# decr1 (2,4-dienoyl-CoA reductase 1), Xenopus tropicalis

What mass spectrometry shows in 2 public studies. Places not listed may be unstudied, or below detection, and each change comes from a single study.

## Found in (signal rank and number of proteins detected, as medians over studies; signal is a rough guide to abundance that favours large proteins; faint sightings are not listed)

* embryo — no. 440 of 1900 (1 study)
* back skin — no. 1200 of 2100 (1 study)

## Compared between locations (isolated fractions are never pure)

* Xenopus tropicalis; clawless outer toe tips vs back skin: 3.6-fold lower (n=3)